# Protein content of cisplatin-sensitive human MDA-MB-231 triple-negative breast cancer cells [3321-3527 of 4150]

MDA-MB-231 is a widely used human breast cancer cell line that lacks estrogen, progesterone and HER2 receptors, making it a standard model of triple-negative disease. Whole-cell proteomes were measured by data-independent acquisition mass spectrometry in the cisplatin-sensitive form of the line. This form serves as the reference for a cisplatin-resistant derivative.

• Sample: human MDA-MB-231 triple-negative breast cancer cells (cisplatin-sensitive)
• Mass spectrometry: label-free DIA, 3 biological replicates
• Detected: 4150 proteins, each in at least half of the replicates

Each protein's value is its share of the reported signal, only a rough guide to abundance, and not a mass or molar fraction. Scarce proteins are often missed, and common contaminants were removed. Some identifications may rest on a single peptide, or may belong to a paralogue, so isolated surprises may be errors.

| rank | gene | description | share (ppm) | seen in |
| --- | --- | --- | --- | --- |
| 3321 | PLEKHF2 | Pleckstrin homology domain-containing family F member 2 | 19 | 3/3 |
| 3322 | SENP3 | Sentrin-specific protease 3 | 19 | 3/3 |
| 3323 | HIKESHI | Protein Hikeshi | 19 | 3/3 |
| 3324 | WASL | Actin nucleation-promoting factor WASL | 19 | 3/3 |
| 3325 | HSP90AB4P | Putative heat shock protein HSP 90-beta 4 | 19 | 3/3 |
| 3326 | MEN1 | Menin | 19 | 3/3 |
| 3327 | EFNB1 | Ephrin-B1 | 19 | 3/3 |
| 3328 | PRKRA | Interferon-inducible double-stranded RNA-dependent protein kinase activator A | 19 | 3/3 |
| 3329 | SYNJ2BP | Synaptojanin-2-binding protein | 19 | 3/3 |
| 3330 | ZC2HC1A | Zinc finger C2HC domain-containing protein 1A | 19 | 3/3 |
| 3331 | TMEM87A | Transmembrane protein 87A | 19 | 3/3 |
| 3332 | RAB4A | Ras-related protein Rab-4A | 19 | 3/3 |
| 3333 | CRYM | Ketimine reductase mu-crystallin | 19 | 2/3 |
| 3334 | NOL3 | Nucleolar protein 3 | 19 | 3/3 |
| 3335 | RHOT2 | Mitochondrial Rho GTPase 2 | 19 | 3/3 |
| 3336 | GOLPH3L | Golgi phosphoprotein 3-like | 19 | 3/3 |
| 3337 | PISD | Phosphatidylserine decarboxylase proenzyme, mitochondrial | 19 | 3/3 |
| 3338 | WDR81 | WD repeat-containing protein 81 | 19 | 3/3 |
| 3339 | PIEZO1 | Piezo-type mechanosensitive ion channel component 1 | 19 | 3/3 |
| 3340 | AKAP10 | A-kinase anchor protein 10, mitochondrial | 19 | 3/3 |
| 3341 | COMMD7 | COMM domain-containing protein 7 | 19 | 3/3 |
| 3342 | MED11 | Mediator of RNA polymerase II transcription subunit 11 | 19 | 3/3 |
| 3343 | QTRT2 | Queuine tRNA-ribosyltransferase accessory subunit 2 | 19 | 3/3 |
| 3344 | RBL1 | Retinoblastoma-like protein 1 | 18 | 3/3 |
| 3345 | NUDCD1 | NudC domain-containing protein 1 | 18 | 3/3 |
| 3346 | GGT5 | Glutathione hydrolase 5 proenzyme | 18 | 3/3 |
| 3347 | M6PR | Cation-dependent mannose-6-phosphate receptor | 18 | 3/3 |
| 3348 | ADAR | Double-stranded RNA-specific adenosine deaminase | 18 | 3/3 |
| 3349 | UBE2D1/UBE2D4 | Ubiquitin-conjugating enzyme E2 D1 | 18 | 2/3 |
| 3350 | ITSN2 | Intersectin-2 | 18 | 3/3 |
| 3351 | SYNE3 | Nesprin-3 | 18 | 3/3 |
| 3352 | RNF213 | E3 ubiquitin-protein ligase RNF213 | 18 | 3/3 |
| 3353 | GPALPP1 | GPALPP motifs-containing protein 1 | 18 | 3/3 |
| 3354 | P3H1 | Prolyl 3-hydroxylase 1 | 18 | 3/3 |
| 3355 | MPHOSPH10 | U3 small nucleolar ribonucleoprotein protein MPP10 | 18 | 3/3 |
| 3356 | TBPL1 | TATA box-binding protein-like 1 | 18 | 3/3 |
| 3357 | EEIG2 | EEIG family member 2 | 18 | 3/3 |
| 3358 | ARHGEF40 | Rho guanine nucleotide exchange factor 40 | 18 | 3/3 |
| 3359 | RBM19 | Probable RNA-binding protein 19 | 18 | 3/3 |
| 3360 | TNS2 | Tensin-2 | 18 | 3/3 |
| 3361 | SPOUT1 | 28S rRNA (uridine-N(3))-methyltransferase | 18 | 3/3 |
| 3362 | IL1RAP | Interleukin-1 receptor accessory protein | 18 | 3/3 |
| 3363 | FOSL2 | Fos-related antigen 2 | 18 | 3/3 |
| 3364 | PLA2G15 | Lysosomal phospholipase A and acyltransferase | 18 | 3/3 |
| 3365 | GTF3C5 | General transcription factor 3C polypeptide 5 | 18 | 3/3 |
| 3366 | EPB41 | Protein 4.1 | 18 | 3/3 |
| 3367 | UCKL1 | Uridine-cytidine kinase-like 1 | 18 | 3/3 |
| 3368 | ARHGAP5 | Rho GTPase-activating protein 5 | 18 | 3/3 |
| 3369 | ANKMY2 | Ankyrin repeat and MYND domain-containing protein 2 | 18 | 3/3 |
| 3370 | TBL1XR1 | F-box-like/WD repeat-containing protein TBL1XR1 | 18 | 3/3 |
| 3371 | USP32 | Ubiquitin carboxyl-terminal hydrolase 32 | 18 | 3/3 |
| 3372 | MRPL44 | Large ribosomal subunit protein mL44 | 18 | 3/3 |
| 3373 | ISLR | Immunoglobulin superfamily containing leucine-rich repeat protein | 18 | 3/3 |
| 3374 | SUN1 | SUN domain-containing protein 1 | 18 | 3/3 |
| 3375 | DOK1 | Docking protein 1 | 18 | 3/3 |
| 3376 | AJUBA | LIM domain-containing protein ajuba | 18 | 3/3 |
| 3377 | TJAP1 | Tight junction-associated protein 1 | 18 | 3/3 |
| 3378 | PFN3 | Profilin-3 | 18 | 3/3 |
| 3379 | RIOK3 | Serine/threonine-protein kinase RIO3 | 18 | 3/3 |
| 3380 | DPH5 | Diphthine methyl ester synthase | 18 | 2/3 |
| 3381 | COMT | Catechol O-methyltransferase | 18 | 3/3 |
| 3382 | LAMA5 | Laminin subunit alpha-5 | 18 | 3/3 |
| 3383 | ORC4 | Origin recognition complex subunit 4 | 18 | 3/3 |
| 3384 | PACS2 | Phosphofurin acidic cluster sorting protein 2 | 18 | 3/3 |
| 3385 | C19orf25 | UPF0449 protein C19orf25 | 18 | 3/3 |
| 3386 | PPP3R1 | Calcineurin subunit B type 1 | 18 | 3/3 |
| 3387 | NDUFA6 | NADH dehydrogenase [ubiquinone] 1 alpha subcomplex subunit 6 | 18 | 3/3 |
| 3388 | PTAR1 | Protein prenyltransferase alpha subunit repeat-containing protein 1 | 18 | 3/3 |
| 3389 | OSBPL11 | Oxysterol-binding protein-related protein 11 | 18 | 3/3 |
| 3390 | ANGPTL2 | Angiopoietin-related protein 2 | 18 | 3/3 |
| 3391 | XRCC1 | DNA repair protein XRCC1 | 18 | 2/3 |
| 3392 | COL6A2 | Collagen alpha-2(VI) chain | 18 | 3/3 |
| 3393 | SMG1 | Serine/threonine-protein kinase SMG1 | 18 | 3/3 |
| 3394 | MTOR | Serine/threonine-protein kinase mTOR | 18 | 3/3 |
| 3395 | FAHD1 | Oxaloacetate tautomerase FAHD1, mitochondrial | 18 | 3/3 |
| 3396 | MED6 | Mediator of RNA polymerase II transcription subunit 6 | 18 | 3/3 |
| 3397 | YPEL5 | Protein yippee-like 5 | 18 | 3/3 |
| 3398 | FNBP4 | Formin-binding protein 4 | 18 | 3/3 |
| 3399 | ZC3H7B | Zinc finger CCCH domain-containing protein 7B | 18 | 3/3 |
| 3400 | VPS45 | Vacuolar protein sorting-associated protein 45 | 18 | 3/3 |
| 3401 | MORC3 | MORC family CW-type zinc finger protein 3 | 17 | 3/3 |
| 3402 | GNL3L | Guanine nucleotide-binding protein-like 3-like protein | 17 | 3/3 |
| 3403 | LRCH3 | DISP complex protein LRCH3 | 17 | 3/3 |
| 3404 | VAMP4 | Vesicle-associated membrane protein 4 | 17 | 3/3 |
| 3405 | DNAJB12 | DnaJ homolog subfamily B member 12 | 17 | 3/3 |
| 3406 | HPF1 | Histone PARylation factor 1 | 17 | 3/3 |
| 3407 | MFF | Mitochondrial fission factor | 17 | 3/3 |
| 3408 | VIRMA | Protein virilizer homolog | 17 | 3/3 |
| 3409 | RAB3D | Ras-related protein Rab-3D | 17 | 3/3 |
| 3410 | GUSB | Beta-glucuronidase | 17 | 3/3 |
| 3411 | PUS7L | Pseudouridylate synthase PUS7L | 17 | 3/3 |
| 3412 | SSBP3 | Single-stranded DNA-binding protein 3 | 17 | 3/3 |
| 3413 | CHTOP | Chromatin target of PRMT1 protein | 17 | 3/3 |
| 3414 | SIPA1L3 | Signal-induced proliferation-associated 1-like protein 3 | 17 | 3/3 |
| 3415 | STXBP5 | Syntaxin-binding protein 5 | 17 | 3/3 |
| 3416 | SLU7 | Pre-mRNA-splicing factor SLU7 | 17 | 3/3 |
| 3417 | GOLGA7 | Golgin subfamily A member 7 | 17 | 3/3 |
| 3418 | WDR70 | WD repeat-containing protein 70 | 17 | 3/3 |
| 3419 | INTS6 | Integrator complex subunit 6 | 17 | 3/3 |
| 3420 | RNGTT | mRNA-capping enzyme | 17 | 3/3 |
| 3421 | INTS14 | Integrator complex subunit 14 | 17 | 3/3 |
| 3422 | RABEPK | Rab9 effector protein with kelch motifs | 17 | 3/3 |
| 3423 | TFE3 | Transcription factor E3 | 17 | 3/3 |
| 3424 | GAK | Cyclin-G-associated kinase | 17 | 3/3 |
| 3425 | KIFBP | KIF-binding protein | 17 | 3/3 |
| 3426 | MRPL1 | Large ribosomal subunit protein uL1m | 17 | 3/3 |
| 3427 | MRTFB | Myocardin-related transcription factor B | 17 | 3/3 |
| 3428 | BCL10 | B-cell lymphoma/leukemia 10 | 17 | 3/3 |
| 3429 | CUX1 | Protein CASP | 17 | 3/3 |
| 3430 | CDC16 | Cell division cycle protein 16 homolog | 17 | 3/3 |
| 3431 | MED29 | Mediator of RNA polymerase II transcription subunit 29 | 17 | 3/3 |
| 3432 | PGS1 | CDP-diacylglycerol--glycerol-3-phosphate 3-phosphatidyltransferase, mitochondrial | 17 | 3/3 |
| 3433 | PRMT7 | Protein arginine N-methyltransferase 7 | 17 | 3/3 |
| 3434 | LZIC | Protein LZIC | 17 | 3/3 |
| 3435 | SIRT2 | NAD-dependent protein deacetylase sirtuin-2 | 17 | 3/3 |
| 3436 | CC2D1A | Coiled-coil and C2 domain-containing protein 1A | 17 | 3/3 |
| 3437 | GTF3C1 | General transcription factor 3C polypeptide 1 | 17 | 3/3 |
| 3438 | ATP5MC2 | ATP synthase F(0) complex subunit C2, mitochondrial | 17 | 3/3 |
| 3439 | LNPK | Endoplasmic reticulum junction formation protein lunapark | 17 | 2/3 |
| 3440 | NPM3 | Nucleoplasmin-3 | 17 | 3/3 |
| 3441 | NIFK | MKI67 FHA domain-interacting nucleolar phosphoprotein | 17 | 3/3 |
| 3442 | MLH1 | DNA mismatch repair protein Mlh1 | 17 | 3/3 |
| 3443 | DPY19L1 | Protein C-mannosyl-transferase DPY19L1 | 17 | 3/3 |
| 3444 | GOLGA2 | Golgin subfamily A member 2 | 17 | 3/3 |
| 3445 | SDAD1 | Protein SDA1 homolog | 17 | 3/3 |
| 3446 | FOXP1 | Forkhead box protein P1 | 17 | 3/3 |
| 3447 | PHLDB1 | Pleckstrin homology-like domain family B member 1 | 17 | 3/3 |
| 3448 | SIN3B | Paired amphipathic helix protein Sin3b | 17 | 3/3 |
| 3449 | MRPL16 | Large ribosomal subunit protein uL16m | 17 | 3/3 |
| 3450 | EFL1 | Elongation factor-like GTPase 1 | 17 | 3/3 |
| 3451 | CFAP36 | Cilia- and flagella-associated protein 36 | 17 | 3/3 |
| 3452 | KPNA1 | Importin subunit alpha-5 | 17 | 3/3 |
| 3453 | SETD1A | Histone-lysine N-methyltransferase SETD1A | 17 | 3/3 |
| 3454 | D2HGDH | D-2-hydroxyglutarate dehydrogenase, mitochondrial | 17 | 3/3 |
| 3455 | VPS51 | Vacuolar protein sorting-associated protein 51 homolog | 17 | 3/3 |
| 3456 | NKTR | NK-tumor recognition protein | 16 | 2/3 |
| 3457 | PGM3 | Phosphoacetylglucosamine mutase | 16 | 3/3 |
| 3458 | PIR | Pirin | 16 | 3/3 |
| 3459 | ZKSCAN4/ZKSCAN3 | Zinc finger protein with KRAB and SCAN domains 4 | 16 | 3/3 |
| 3460 | ELL | RNA polymerase II elongation factor ELL | 16 | 3/3 |
| 3461 | WAC | WW domain-containing adapter protein with coiled-coil | 16 | 3/3 |
| 3462 | YTHDF1 | YTH domain-containing family protein 1 | 16 | 3/3 |
| 3463 | HCCS | Holocytochrome c-type synthase | 16 | 3/3 |
| 3464 | ALKBH6 | Probable RNA/DNA demethylase ALKBH6 | 16 | 3/3 |
| 3465 | STK3 | Serine/threonine-protein kinase 3 | 16 | 3/3 |
| 3466 | FKBP15 | FK506-binding protein 15 | 16 | 3/3 |
| 3467 | ZNF830 | Zinc finger protein 830 | 16 | 3/3 |
| 3468 | C1orf52 | UPF0690 protein C1orf52 | 16 | 3/3 |
| 3469 | MAN2C1 | Alpha-mannosidase 2C1 | 16 | 3/3 |
| 3470 | ACTR6 | Actin-related protein 6 | 16 | 3/3 |
| 3471 | CFAP418 | Cilia- and flagella-associated protein 418 | 16 | 3/3 |
| 3472 | NUMB | Protein numb homolog | 16 | 3/3 |
| 3473 | CDS2 | Phosphatidate cytidylyltransferase 2 | 16 | 3/3 |
| 3474 | SYNJ1 | Synaptojanin-1 | 16 | 3/3 |
| 3475 | ENPP5 | Ectonucleotide pyrophosphatase/phosphodiesterase family member 5 | 16 | 3/3 |
| 3476 | PRPF39 | Pre-mRNA-processing factor 39 | 16 | 3/3 |
| 3477 | SBF1 | Myotubularin-related protein 5 | 16 | 3/3 |
| 3478 | USP48 | Ubiquitin carboxyl-terminal hydrolase 48 | 16 | 3/3 |
| 3479 | AKAP8L | A-kinase anchor protein 8-like | 16 | 3/3 |
| 3480 | ECI2 | Enoyl-CoA delta isomerase 2 | 16 | 3/3 |
| 3481 | ARL5B/ARL5A | ADP-ribosylation factor-like protein 5B | 16 | 2/3 |
| 3482 | SNX7 | Sorting nexin-7 | 16 | 3/3 |
| 3483 | IER3IP1 | Immediate early response 3-interacting protein 1 | 16 | 2/3 |
| 3484 | HELB | DNA helicase B | 16 | 3/3 |
| 3485 | EIF2D | Eukaryotic translation initiation factor 2D | 16 | 3/3 |
| 3486 | POLR2I | DNA-directed RNA polymerase II subunit RPB9 | 16 | 3/3 |
| 3487 | ITGB5 | Integrin beta-5 | 16 | 3/3 |
| 3488 | DCAF8 | DDB1- and CUL4-associated factor 8 | 16 | 3/3 |
| 3489 | ICMT | Protein-S-isoprenylcysteine O-methyltransferase | 16 | 3/3 |
| 3490 | HOXC8 | Homeobox protein Hox-C8 | 16 | 3/3 |
| 3491 | ORC5 | Origin recognition complex subunit 5 | 16 | 3/3 |
| 3492 | NDUFA13 | NADH dehydrogenase [ubiquinone] 1 alpha subcomplex subunit 13 | 16 | 3/3 |
| 3493 | CLP1 | Polyribonucleotide 5'-hydroxyl-kinase Clp1 | 16 | 3/3 |
| 3494 | P2RX4 | P2X purinoceptor 4 | 16 | 3/3 |
| 3495 | MFN2 | Mitofusin-2 | 16 | 3/3 |
| 3496 | APBB2 | Amyloid beta precursor protein binding family B member 2 | 16 | 3/3 |
| 3497 | GID8 | Glucose-induced degradation protein 8 homolog | 16 | 3/3 |
| 3498 | WASHC2A/WASHC2C | WASH complex subunit 2A | 16 | 3/3 |
| 3499 | KIF15 | Kinesin-like protein KIF15 | 16 | 3/3 |
| 3500 | TGFB1I1 | Transforming growth factor beta-1-induced transcript 1 protein | 16 | 3/3 |
| 3501 | RAB17 | Ras-related protein Rab-17 | 16 | 3/3 |
| 3502 | CARD19 | Caspase recruitment domain-containing protein 19 | 16 | 3/3 |
| 3503 | HYPK | Huntingtin-interacting protein K | 16 | 3/3 |
| 3504 | MYO9B | Unconventional myosin-IXb | 16 | 3/3 |
| 3505 | SH3PXD2A | SH3 and PX domain-containing protein 2A | 16 | 3/3 |
| 3506 | FAM107B | Protein FAM107B | 16 | 3/3 |
| 3507 | ABCC5 | ATP-binding cassette sub-family C member 5 | 16 | 3/3 |
| 3508 | SLC38A9 | Neutral amino acid transporter 9 | 16 | 3/3 |
| 3509 | RAB11FIP5 | Rab11 family-interacting protein 5 | 16 | 3/3 |
| 3510 | XPO4 | Exportin-4 | 16 | 3/3 |
| 3511 | HECTD3 | E3 ubiquitin-protein ligase HECTD3 | 16 | 3/3 |
| 3512 | COG3 | Conserved oligomeric Golgi complex subunit 3 | 16 | 3/3 |
| 3513 | PIP4P1 | Type 1 phosphatidylinositol 4,5-bisphosphate 4-phosphatase | 16 | 3/3 |
| 3514 | PRRC2B | Protein PRRC2B | 16 | 3/3 |
| 3515 | P3H4 | Endoplasmic reticulum protein SC65 | 16 | 3/3 |
| 3516 | RAD51 | DNA repair protein RAD51 homolog 1 | 16 | 3/3 |
| 3517 | SLAIN2 | SLAIN motif-containing protein 2 | 15 | 3/3 |
| 3518 | PPP1R14B | Protein phosphatase 1 regulatory subunit 14B | 15 | 3/3 |
| 3519 | ANKLE2 | Ankyrin repeat and LEM domain-containing protein 2 | 15 | 3/3 |
| 3520 | MCL1 | Induced myeloid leukemia cell differentiation protein Mcl-1 | 15 | 3/3 |
| 3521 | SH3BP4 | SH3 domain-binding protein 4 | 15 | 3/3 |
| 3522 | SLC30A6 | Zinc transporter 6 | 15 | 3/3 |
| 3523 | RPAP3 | RNA polymerase II-associated protein 3 | 15 | 3/3 |
| 3524 | TTPAL | Alpha-tocopherol transfer protein-like | 15 | 3/3 |
| 3525 | PI4K2A | Phosphatidylinositol 4-kinase type 2-alpha | 15 | 3/3 |
| 3526 | DNAH1 | Dynein axonemal heavy chain 1 | 15 | 3/3 |
| 3527 | FAM89B | Leucine repeat adapter protein 25 | 15 | 2/3 |